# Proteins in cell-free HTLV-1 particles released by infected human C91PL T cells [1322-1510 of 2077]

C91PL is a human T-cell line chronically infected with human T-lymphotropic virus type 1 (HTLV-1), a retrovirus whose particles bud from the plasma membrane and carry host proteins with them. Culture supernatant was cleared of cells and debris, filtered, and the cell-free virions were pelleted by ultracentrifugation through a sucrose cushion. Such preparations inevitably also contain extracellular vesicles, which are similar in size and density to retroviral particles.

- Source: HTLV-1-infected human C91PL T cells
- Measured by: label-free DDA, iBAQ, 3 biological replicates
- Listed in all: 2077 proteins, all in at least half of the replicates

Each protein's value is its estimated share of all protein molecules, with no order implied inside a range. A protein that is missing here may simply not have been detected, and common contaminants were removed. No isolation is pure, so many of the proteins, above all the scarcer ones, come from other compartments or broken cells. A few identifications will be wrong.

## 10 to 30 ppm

| Symbol | Accession |
| --- | --- |
| AASDHPPT | Q9NRN7 |
| ABCC1 | P33527 |
| ABCC4 | O15439 |
| ACO2 | Q99798 |
| ACOT7 | O00154 |
| ACP2 | P11117 |
| ACTN1 | P12814 |
| ADA2 | Q9NZK5 |
| AFG3L2 | Q9Y4W6 |
| AIMP2 | Q13155 |
| ALDH1L1 | O75891 |
| APEH | P13798 |
| ARPC1A | Q92747 |
| ARPC5L | Q9BPX5 |
| ASMTL | O95671 |
| ATP6AP1 | Q15904 |
| AZGP1 | P25311 |
| BCHE | P06276 |
| BCS1L | Q9Y276 |
| BLMH | Q13867 |
| BRIX1 | Q8TDN6 |
| BUB3 | O43684 |
| CAMK2D | Q13557 |
| CC2D1A | Q6P1N0 |
| CD48 | P09326 |
| CNN2 | Q99439 |
| COG4 | Q9H9E3 |
| COPE | O14579 |
| COPS3 | Q9UNS2 |
| CORO1B | Q9BR76 |
| CORO7 | P57737 |
| CPM | P14384 |
| CPNE2 | Q96FN4 |
| CPPED1 | Q9BRF8 |
| CROT | Q9UKG9 |
| CSNK1A1 | P48729 |
| DCTPP1 | Q9H773 |
| DDAH2 | O95865 |
| DDX1 | Q92499 |
| DDX47 | Q9H0S4 |
| DIAPH1 | O60610 |
| DIS3 | Q9Y2L1 |
| DNAJC9 | Q8WXX5 |
| DPM1 | O60762 |
| DRG1 | Q9Y295 |
| EEF1E1 | O43324 |
| EHD2 | Q9NZN4 |
| EIF1AY/EIF1AX | O14602 |
| EIF2S1 | P05198 |
| EIF3B | P55884 |
| EIF3G | O75821 |
| EIF3K | Q9UBQ5 |
| EIF4G2 | P78344 |
| EIF4H | Q15056 |
| ENO2 | P09104 |
| ENPP4 | Q9Y6X5 |
| ERMAP | Q96PL5 |
| F2RL3 | Q96RI0 |
| FAM20C | Q8IXL6 |
| FMC1/LUC7L2 | Q96HJ9 |
| FMNL3 | Q8IVF7 |
| FNTA | P49354 |
| G3BP1 | Q13283 |
| GALM | Q96C23 |
| GAS6 | Q14393 |
| GMPPA | Q96IJ6 |
| GMPPB | Q9Y5P6 |
| GMPS | P49915 |
| GPX4 | P36969 |
| GSK3B | P49841 |
| GSS | P48637 |
| GYS1 | P13807 |
| HADH | Q16836 |
| HDAC7 | Q8WUI4 |
| HGS | O14964 |
| IDH3A | P50213 |
| IL2RG | P31785 |
| IL4I1 | Q96RQ9 |
| IPO11 | Q9UI26 |
| IPO7 | O95373 |
| IQGAP2 | Q13576 |
| ISOC2 | Q96AB3 |
| ITGA2 | P17301 |
| ITGA5 | P08648 |
| JAM3 | Q9BX67 |
| KCNAB2 | Q13303 |
| KIF4A | O95239 |
| KIF5B | P33176 |
| KLC1 | Q07866 |
| KRT18 | P05783 |
| LANCL2 | Q9NS86 |
| LCK | P06239 |
| LNPEP | Q9UIQ6 |
| LRP1 | Q07954 |
| LSS | P48449 |
| LYPLA2 | O95372 |
| MAN2A1 | Q16706 |
| MAN2B1 | O00754 |
| MCM3 | P25205 |
| MCM5 | P33992 |
| MPC1 | Q9Y5U8 |
| MPRIP | H0Y2S9 |
| MRPL39 | Q9NYK5 |
| MYG1 | Q9HB07 |
| MYO18A | Q92614 |
| NCF2 | P19878 |
| NCKAP1 | Q9Y2A7 |
| NOTCH2 | Q04721 |
| NUDT16L1 | Q9BRJ7 |
| ORM2 | P19652 |
| OSBP | P22059 |
| P4HA1 | P13674 |
| PAG1 | Q9NWQ8 |
| PARP1 | P09874 |
| PCYOX1L | Q8NBM8 |
| PDIA4 | P13667 |
| PITPNB | P48739 |
| PLXDC2 | Q6UX71 |
| PNN | Q9H307 |
| PON2 | Q15165 |
| PPOX | P50336 |
| PPP1R9B | Q96SB3 |
| PPP2R2A | P63151 |
| PREP | P48147 |
| PSMB10 | P40306 |
| PSMC4 | P43686 |
| PSMD4 | P55036 |
| PTCD3 | Q96EY7 |
| QARS1 | P47897 |
| RAB39B | Q96DA2 |
| RAD23A | P54725 |
| RANGAP1 | P46060 |
| RNASEH2A | O75792 |
| RPRD1B | Q9NQG5 |
| RRBP1 | Q9P2E9 |
| SACS | Q9NZJ4 |
| SCYL1 | Q96KG9 |
| SEC24C | P53992 |
| SEPTIN1 | Q8WYJ6 |
| SERBP1 | Q8NC51 |
| SERPINB8/SERPINB9 | P50452 |
| SF3A1 | Q15459 |
| SF3B1 | O75533 |
| SF3B3 | Q15393 |
| SH3BGRL3 | Q9H299 |
| SH3BP1 | Q9Y3L3 |
| SMC4 | Q9NTJ3 |
| SMS | P52788 |
| SNRNP200 | O75643 |
| SNU13 | P55769 |
| SOD2 | P04179 |
| SPON2 | Q9BUD6 |
| SPTLC1 | O15269 |
| SRSF6 | Q13247 |
| STRN | O43815 |
| STT3B | Q8TCJ2 |
| STX16 | O14662 |
| STX8 | Q9UNK0 |
| SUCLG2 | Q96I99 |
| SUPT16H | Q9Y5B9 |
| SUPT5H | O00267 |
| TBC1D10B | Q4KMP7 |
| THEM6 | Q8WUY1 |
| TIGAR | Q9NQ88 |
| TIMP3 | P35625 |
| TIPRL | O75663 |
| TM9SF3 | Q9HD45 |
| TMEM120A | Q9BXJ8 |
| TMEM165 | Q9HC07 |
| TMEM30A | Q9NV96 |
| TMOD3 | Q9NYL9 |
| TNFRSF8 | P28908 |
| TNPO3 | Q9Y5L0 |
| TOP2B | Q02880 |
| TRMT112 | Q9UI30 |
| TRPM7 | Q96QT4 |
| TTLL12 | Q14166 |
| U2AF2 | P26368 |
| UBXN6 | Q9BZV1 |
| UMPS | P11172 |
| UNC45A | Q9H3U1 |
| VAPA | Q9P0L0 |
| VARS1 | P26640 |
| VPS52 | Q8N1B4 |
| VTI1B | Q9UEU0 |
| WAS | P42768 |
| WDR11 | Q9BZH6 |
| XPNPEP1 | Q9NQW7 |
| XPOT | O43592 |